Title: Sulfotransferase 1B1 (Sult1b1) in Mus musculus [Q9QWG7]

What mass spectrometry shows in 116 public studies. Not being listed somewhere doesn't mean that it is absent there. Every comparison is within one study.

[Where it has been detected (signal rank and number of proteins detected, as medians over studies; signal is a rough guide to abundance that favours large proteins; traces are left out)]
- small intestine  no. 330 of 5200 (3 studies, 55 to 420)
- distal colon  no. 540 of 6000 (1 study)
- cecum  no. 460 of 4200 (1 study)
- large intestine  no. 620 of 7300 (1 study)
- intestine  no. 660 of 6000 (4 studies, 440 to 1000)
- jejunum  no. 570 of 4500 (4 studies, 290 to 1200)
- colonic mucus  no. 360 of 1500 (1 study)
- ileum  no. 560 of 3600 (2 studies, 490 to 630)
- proximal colon  no. 720 of 5900 (1 study)
- gastric epithelial cells  no. 690 of 4400 (1 study)
- small intestine epithelium  no. 730 of 4200 (2 studies, 600 to 850)
- intestinal epithelial cells  no. 1000 of 7300 (1 study)
- stomach  no. 1000 of 7700 (3 studies, 960 to 2400)
- colon epithelial cells  no. 940 of 5800 (4 studies, 680 to 2000)
- intestinal organoids  no. 1000 of 4600 (3 studies, 710 to 2300)
- colon  no. 860 of 3300 (12 studies, middle half 700 to 1400)
- ileum (Mus musculus with Schistosoma mansoni)  no. 490 of 1100 (1 study)
- colon epithelium (Mus musculus with Citrobacter rodentium)  no. 1400 of 6300 (1 study)
- intestinal villus  no. 650 of 1000 (1 study)
- colon enterocytes  no. 790 of 1500 (1 study)
- liver  no. 1500 of 5100 (72 studies, middle half 1400 to 1900)
- colon (Mus musculus with Citrobacter rodentium)  no. 1500 of 4700 (1 study)
- colon absorptive progenitor cells  no. 1100 of 1600 (1 study)
- intestinal crypts  no. 1800 of 4100 (1 study)
- primary hepatocytes  no. 2500 of 4900 (2 studies, 1900 to 3100)
- hepatocytes  no. 2700 of 5300 (4 studies, 1300 to 3800)
- muscle  no. 2400 of 3500 (1 study)
- CD8+ T cells  no. 4600 of 7900 (1 study)
- kidney  no. 4300 of 7000 (4 studies, 2700 to 4900)
- brain  no. 5700 of 11000 (1 study)

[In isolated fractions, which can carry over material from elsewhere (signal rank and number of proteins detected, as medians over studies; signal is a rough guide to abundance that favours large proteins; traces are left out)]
- intestinal organoids, mitochondria  no. 500 of 2700 (1 study)
- liver, cytoplasm  no. 1200 of 6600 (1 study)

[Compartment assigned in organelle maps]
- cytoplasm  liver

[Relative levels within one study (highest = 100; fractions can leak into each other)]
- liver 100, kidney 15, brain 12
- liver 100, kidney 24, brain 17
- small intestine 100, large intestine 75, stomach 51, liver 26

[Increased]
- differentiated enterocyte-like state (Wnt inhibition with IWP-2) vs crypt-like state (Wnt stimulation with CHIR99021) — mini-gut organoids grown from mouse Lgr5+ intestinal stem cells in Matrigel — 27-fold (n=3)
- differentiated (Wnt inhibition, IWP-2) vs crypt-like (Wnt stimulation, CHIR99021) — mini-gut organoids grown in Matrigel from mouse Lgr5+ intestinal stem cells — 27-fold (n=3)
- 4-OHT-induced Cdk8 deletion (Cdk8/19 knockout) vs ethanol vehicle — small intestinal organoids from VillinCreER T2 Cdk8 flox/flox Cdk19 knockout mice — 2.2-fold (n=3)
- Cideb ASO vs control ASO, both on CDAHFD — liver of mice fed a choline-deficient, L-amino acid-defined, high-fat diet — 1.6-fold (n=6)
- 4 weeks vs 1 week of age — liver of C57BL/6J mice — 2.2-fold (n=10)
- p62 S351A knock-in vs p62 wild type, both with hepatocyte Atg7 knockout — cytoplasmic fraction of livers from 3-month-old C57BL/6 mice — 2-fold
- p62 T352A knock-in vs p62 wild type, both with hepatocyte Atg7 knockout — cytoplasmic fraction of livers from 3-month-old C57BL/6 mice — 2.4-fold
- high-fat diet vs low-fat diet — liver of mice — 1.6-fold (n=5)
- 24 h 2D culture of primary hepatocytes vs whole liver — primary hepatocytes isolated from liver of adult male C57BL/6NTac mice and 2D-cultured vs liver of adult male C57BL/6NTac mice — 3.4-fold (n=8)

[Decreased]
- wild-type C. rodentium-attached cells (6 dpi) vs uninfected — EpCAM+ colonic epithelial cells sorted from distal colon of C57BL/6 mice — 3.4-fold (n=3)
- CRM12 C. rodentium-attached cells (6 dpi) vs uninfected — EpCAM+ colonic epithelial cells sorted from distal colon of C57BL/6 mice — 3.4-fold (n=3)
- wild-type Citrobacter rodentium infection vs uninfected — intestinal epithelial cells isolated from the colon of mice — 2.3-fold (n=2)
- Apc/Smad4 intestinal cancer cachexia vs wild-type littermates, males — liver of C57BL/6N-background mice — 1.5-fold (n=2)
- CCl4 vs olive oil control — liver of male C57BL/6 mice — 1.6-fold (n=3)
- HPRT1 DsiRNA lipid nanoparticles vs no lipid nanoparticles, LDLR knockout — liver of mice — 1.6-fold (n=3)
- hepatocyte Tsc1 knockout with RagA GTP vs wild type — livers of adult female mice after 24 h fasting — 2.2-fold (n=4)
- advanced NASH (fibrotic) vs normal — liver of mice — 1.7-fold (n=8)
- high-fat diet vs regular chow diet, 6 months — liver of Ldlr-deficient mice — 2.3-fold (n=6)
- liver-specific Lonp1 knockout vs wild type — liver of mice — 4.2-fold (n=3)
- hepatocyte-specific Atg7 knockout vs control — cytoplasmic fraction of livers from 3-month-old C57BL/6 mice — 3.4-fold
- hepatocyte Atg7 knockout with p62 S351A vs control — cytoplasmic fraction of livers from 3-month-old C57BL/6 mice — 1.7-fold
- C26 tumour-bearing cachexia vs PBS control, both vehicle-treated — liver of adult male CD2F1 mice — 1.5-fold (n=4)
- long-acting glucagon analogue vs vehicle, chow diet — liver of mice — 2.8-fold (n=4)
- long-acting glucagon analogue vs vehicle, wild type on high-fat diet — liver of mice — 2.5-fold (n=4)

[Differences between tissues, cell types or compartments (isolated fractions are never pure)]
- kidney vs brain — Mus musculus — 1.4-fold higher (n=2)
- kidney vs liver, ZT4 — Mus musculus nuclear extract — 5.9-fold lower (n=3)
- kidney vs liver, ZT7 — Mus musculus nuclear extract — 9.4-fold lower (n=3)
- kidney vs liver, ZT10 — Mus musculus nuclear extract — 18-fold lower (n=3)
- Lgr5-high cells vs Lgr5-low cells — Mus musculus — 3.5-fold lower (n=12)
- lobule layer 8 vs lobule layer 1 — hepatocytes sorted by CD73 and E-cadherin from mouse liver — 3.1-fold lower (n=5)
- liver vs brain — Mus musculus — 8.1-fold higher (n=2)
- liver vs brain — Mus musculus — 5.8-fold higher (n=2)
- lung vs liver, ZT7 — Mus musculus nuclear extract — quantified only in Liver ZT7 (n=3)